## Proteome of Leuconostoc gelidum subsp. gelidum grown in meat simulation medium under 100% nitrogen (1 to 189 of 1329)

Leuconostoc gelidum subsp. gelidum is a psychrotrophic lactic acid bacterium that commonly spoils meat stored under modified atmospheres. This strain, originally isolated from beef steak, was grown at 25 °C in a medium built to mimic meat, based on meat extract with glycerol, Tween 80 and heme. The culture was continuously gassed with pure nitrogen, giving an anoxic atmosphere without carbon dioxide, and cells were harvested during exponential growth.

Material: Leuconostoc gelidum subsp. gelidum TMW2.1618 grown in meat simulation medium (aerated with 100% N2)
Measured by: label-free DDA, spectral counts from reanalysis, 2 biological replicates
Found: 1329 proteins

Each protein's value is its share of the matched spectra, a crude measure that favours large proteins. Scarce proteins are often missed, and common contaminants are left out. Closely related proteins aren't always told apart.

KII88_08430 (Phosphoketolase family protein): 1.6%; tuf (Elongation factor Tu): 1.4%; adhE (Aldehyde-alcohol dehydrogenase): 1.1%; gap (Glyceraldehyde-3-phosphate dehydrogenase): 1.1%; gnd (6-phosphogluconate dehydrogenase, decarboxylating): 0.93%; eno (Enolase): 0.83%; fusA (Elongation factor G): 0.81%; groL (Chaperonin GroEL): 0.77%; C122C_0949 (Sorbitol dehydrogenase): 0.73%; dnaK (Chaperone protein DnaK): 0.7%; pyk (Pyruvate kinase): 0.66%; pgk (Phosphoglycerate kinase): 0.65%; rpoC (DNA-directed RNA polymerase subunit beta'): 0.6%; C122C_0207 (Cold shock protein CspA): 0.58%; typA (Large ribosomal subunit assembly factor BipA): 0.52%; C122C_0985 (D-2-hydroxyacid dehydrogenase): 0.5%; rpsA (30S ribosomal protein S1): 0.49%; KII88_02710 (Universal stress protein): 0.47%; KIJ12_00385 (ATP-dependent Clp protease ATP-binding subunit): 0.47%; KII88_08930 (Phosphocarrier protein HPr): 0.46%; KII88_09040 (PTS system mannose-specific EIIAB component): 0.45%.
rpoB (DNA-directed RNA polymerase subunit beta): 0.44%; tig (Trigger factor): 0.43%; zwf (Glucose-6-phosphate 1-dehydrogenase): 0.43%; valS (Valine--tRNA ligase): 0.41%; rplL (Large ribosomal subunit protein bL12): 0.41%; tsf (Elongation factor Ts): 0.4%; C122C_1532 (Universal stress protein): 0.36%; rpsB (Small ribosomal subunit protein uS2): 0.35%; atpD (ATP synthase subunit beta): 0.35%; groES (Co-chaperonin GroES): 0.34%; pgi (Glucose-6-phosphate isomerase): 0.33%; infB (Translation initiation factor IF-2): 0.33%; rpmE2 (Large ribosomal subunit protein bL31B): 0.33%; C122C_1593 (Alcohol dehydrogenase): 0.32%; ptsP (Phosphoenolpyruvate-protein phosphotransferase): 0.31%; C122C_0456 (Sucrose phosphorylase): 0.31%; alaS (Alanine--tRNA ligase): 0.3%; metG (Methionine--tRNA ligase): 0.29%; C122C_0454 (Phosphoglucomutase): 0.29%; atpA (ATP synthase subunit alpha): 0.28%; KIJ12_01450 (Bifunctional glycosyltransferase family 2 protein/CDP-glycerol:glycerophosphate glycerophosphotransferase): 0.27%.
KII88_01870 (VOC family protein): 0.27%; rplD (Large ribosomal subunit protein uL4): 0.26%; rpoD (RNA polymerase sigma factor SigA): 0.26%; C122C_0589 (CsbD family protein): 0.26%; rpsE (Small ribosomal subunit protein uS5): 0.26%; cshA (DEAD-box ATP-dependent RNA helicase CshA): 0.25%; gntK (Gluconokinase): 0.25%; polA (DNA polymerase I): 0.24%; rplJ (Large ribosomal subunit protein uL10): 0.24%; rplE (Large ribosomal subunit protein uL5): 0.24%; secA (Protein translocase subunit SecA): 0.24%; aspS (Aspartate--tRNA ligase): 0.24%; C122C_0264 (ATP-dependent Clp protease ATP-binding subunit): 0.24%; KII88_04440 (Penicillin-binding protein): 0.23%; ackA (Acetate kinase): 0.23%; KIJ07_06280 (AAA family ATPase): 0.22%; ffh (Signal recognition particle protein): 0.22%; gyrA (DNA gyrase subunit A): 0.22%; C122C_0951 (Lactoylglutathione lyase related lyase): 0.22%; upp (Uracil phosphoribosyltransferase): 0.22%; rny (Ribonuclease Y): 0.22%.
C122C_0952 (Fructokinase): 0.22%; rnr (Ribonuclease R): 0.21%; rplT (Large ribosomal subunit protein bL20): 0.21%; rpsM (Small ribosomal subunit protein uS13): 0.21%; gyrB (DNA gyrase subunit B): 0.21%; C122C_1920 (2,3-butanediol dehydrogenase, S-alcohol forming, (S)-acetoin-specific): 0.21%; C122C_1639 (Oligopeptide ABC transporter, periplasmic oligopeptide-binding protein OppA (TC 3.A.1.5.1)): 0.21%; ftsZ (Cell division protein FtsZ): 0.21%; lysS (Lysine--tRNA ligase): 0.21%; recA (Protein RecA): 0.21%; uvrA (UvrABC system protein A): 0.21%; gltX (Glutamate--tRNA ligase): 0.21%; ftsH (ATP-dependent zinc metalloprotease FtsH): 0.21%; parC (DNA topoisomerase 4 subunit A): 0.2%; KII88_01770 (ATP-binding cassette domain-containing protein): 0.2%; KII88_04180 (Sugar ABC transporter ATP-binding protein): 0.2%; frr (Ribosome-recycling factor): 0.2%; C122C_0889 (biotin carboxylase): 0.2%; rpsC (Small ribosomal subunit protein uS3): 0.2%; metK (S-adenosylmethionine synthase): 0.19%; rpsD (Small ribosomal subunit protein uS4): 0.19%.
KII88_00940 (GTP diphosphokinase): 0.19%; proS (Proline--tRNA ligase): 0.19%; KII88_00870 (Aminotransferase): 0.18%; polC (DNA polymerase III PolC-type): 0.18%; rpsF (Small ribosomal subunit protein bS6): 0.18%; glmM (Phosphoglucosamine mutase): 0.18%; C122C_0588 (DNA-binding protein HU): 0.18%; argS (Arginine--tRNA ligase): 0.18%; rpoA (DNA-directed RNA polymerase subunit alpha): 0.18%; parE (DNA topoisomerase 4 subunit B): 0.18%; hprK (HPr kinase/phosphorylase): 0.18%; C122C_0996 (DNA-binding response regulator, OmpR family (Rec-wHTH domains)): 0.18%; KII88_07555 (Alpha-glucosidase): 0.18%; rpsG (Small ribosomal subunit protein uS7): 0.18%; KIJ12_08035 (Aldo/keto reductase): 0.18%; grpE (Protein GrpE): 0.18%; ileS (Isoleucine--tRNA ligase): 0.18%; rnj (Ribonuclease J): 0.18%; rplB (Large ribosomal subunit protein uL2): 0.18%; pgmB (Beta-phosphoglucomutase): 0.17%; glyA (Serine hydroxymethyltransferase): 0.17%.
rpsK (Small ribosomal subunit protein uS11): 0.17%; ezrA (Septation ring formation regulator EzrA): 0.17%; leuS (Leucine--tRNA ligase): 0.17%; KII88_06155 (Aldo/keto reductase): 0.17%; ppk (Polyphosphate kinase): 0.17%; C122C_1679 (diacetyl reductase [(S)-acetoin forming]): 0.17%; rplF (Large ribosomal subunit protein uL6): 0.17%; thrS (Threonine--tRNA ligase): 0.17%; glnA (Glutamine synthetase): 0.17%; KIJ07_00780 (Glycoside hydrolase family 1 protein): 0.17%; gatB (Aspartyl/glutamyl-tRNA(Asn/Gln) amidotransferase subunit B): 0.17%; carB (Carbamoyl phosphate synthase large chain): 0.16%; KII88_07480 (DNA polymerase III polC-type): 0.16%; galU (UTP--glucose-1-phosphate uridylyltransferase): 0.16%; KII88_00955 (ATP-grasp domain-containing protein): 0.16%; der (GTPase Der): 0.16%; pta (Phosphate acetyltransferase): 0.16%; pyrG (CTP synthase): 0.16%; ligA (DNA ligase): 0.16%; KII88_02205 (Alpha-galactosidase): 0.16%; C122C_0485 (ClpB protein): 0.16%.
smc (Chromosome partition protein Smc): 0.16%; gatA (Glutamyl-tRNA(Gln) amidotransferase subunit A): 0.15%; mutS2 (Endonuclease MutS2): 0.15%; C122C_0225 (NADH:ubiquinone reductase (non-electrogenic)): 0.15%; C122C_1643 (Glutamate transport ATP-binding protein): 0.15%; KII88_00795 (Lactonase family protein): 0.15%; KII88_01210 (ArgE/DapE family deacylase): 0.15%; rplK (Large ribosomal subunit protein uL11): 0.15%; KII88_04460 (IMP dehydrogenase): 0.15%; KIJ12_07695 (DNA polymerase III subunit alpha): 0.15%; KIJ12_02185 (Glucokinase): 0.15%; rplC (Large ribosomal subunit protein uL3): 0.15%; C122C_0523 (NAD-dependent succinate-semialdehyde dehydrogenase): 0.15%; guaA (GMP synthase [glutamine-hydrolyzing]): 0.15%; tyrS (Tyrosine--tRNA ligase): 0.15%; trpS (Tryptophan--tRNA ligase): 0.15%; mreB (Cell shape-determining protein MreB): 0.15%; KII88_09400 (P-type Ca(2+) transporter): 0.15%; C122C_1239 (UPF0154 protein C122C_1239): 0.15%; yqeH (Ribosome biogenesis GTPase YqeH): 0.15%; C122C_1896 (Cell division protein FtsI): 0.14%.
obg (GTPase Obg): 0.14%; prfC (Peptide chain release factor 3): 0.14%; mfd (Transcription-repair-coupling factor): 0.14%; C122C_1507 (UDP-glucose 4-epimerase): 0.14%; KII88_01735 (LTA synthase family protein): 0.14%; rplS (Large ribosomal subunit protein bL19): 0.14%; C122C_1858 (Zn-dependent hydrolase, RNA-metabolising, CPSF 100 kDa analog): 0.14%; KIJ07_03310 (beta-galactosidase): 0.14%; fabF (3-oxoacyl-[acyl-carrier-protein] synthase 2): 0.14%; C122C_0395 (Oleate hydratase): 0.14%; adk (Adenylate kinase): 0.14%; KIJ07_03315 (Aldo/keto reductase): 0.14%; C122C_1809 (Glutamine--fructose-6-phosphate aminotransferase [isomerizing]): 0.14%; C122C_0217 (Dyp-type peroxidase): 0.14%; nrdE (Ribonucleoside-diphosphate reductase): 0.13%; C122C_1217 (UPF0210 protein C122C_1217): 0.13%; C122C_1886 (Cell division initiation protein DivIVA): 0.13%; ppcA (Phosphoenolpyruvate carboxylase): 0.13%; rsmB (16S rRNA (cytosine(967)-C(5))-methyltransferase): 0.13%; KIJ07_01285 (Peptide ABC transporter substrate-binding protein): 0.13%; KIJ12_03465 (Aminopeptidase): 0.13%.
C122C_0616 (Aspartokinase): 0.13%; murC (UDP-N-acetylmuramate--L-alanine ligase): 0.13%; KII88_08365 (ABC transporter ATP-binding protein): 0.13%; KIJ12_01440 (ABC transporter ATP-binding protein): 0.13%; KII88_09050 (PTS mannose/fructose/sorbose transporter family subunit IID): 0.13%; dld (Quinone-dependent D-lactate dehydrogenase): 0.13%; KIJ12_03855 (D-ribose ABC transporter substrate-binding protein): 0.13%; C122C_1220 (ABC transporter ATP-binding protein uup): 0.13%; C122C_0594 (CsbD family protein): 0.13%; KII88_06345 (Hydroxymethylglutaryl-CoA synthase): 0.13%; cas9 (CRISPR-associated endonuclease Cas9): 0.13%; uvrB (UvrABC system protein B): 0.13%; dnaN (Beta sliding clamp): 0.13%; rplP (Large ribosomal subunit protein uL16): 0.13%; cmk (Cytidylate kinase): 0.13%; pcrA (ATP-dependent DNA helicase): 0.13%; KII88_08650 (Helix-turn-helix transcriptional regulator): 0.13%; prs (Ribose-phosphate pyrophosphokinase): 0.13%; rplV (Large ribosomal subunit protein uL22): 0.13%; prsA (Foldase protein PrsA): 0.13%; efp (Elongation factor P): 0.12%.

Phosphoketolase tops the list, and the oxidative pentose phosphate enzymes 6-phosphogluconate dehydrogenase and glucose-6-phosphate dehydrogenase also rank high. Together they make up the phosphoketolase pathway that heterofermentative Leuconostoc uses to break down sugars. The bifunctional aldehyde-alcohol dehydrogenase AdhE, which supplies the ethanol branch of this fermentation, is also among the most abundant proteins.